## Bos taurus CMTM7 – CKLF-like MARVEL transmembrane domain containing 7

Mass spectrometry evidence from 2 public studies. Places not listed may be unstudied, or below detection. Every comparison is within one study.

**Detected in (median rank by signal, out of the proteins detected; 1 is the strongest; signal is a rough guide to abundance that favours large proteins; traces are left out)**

  kidney  #3500 of 5200 (1 study)

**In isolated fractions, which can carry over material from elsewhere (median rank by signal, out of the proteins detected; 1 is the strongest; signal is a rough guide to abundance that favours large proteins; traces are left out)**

  lens cortex, insoluble fraction  #360 of 1200 (1 study)

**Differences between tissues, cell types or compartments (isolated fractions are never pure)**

  insoluble fraction of lens cortex fiber cells from bovine lenses; outer cortex region 1 vs outer cortex region 2: 1.7-fold lower (n=4)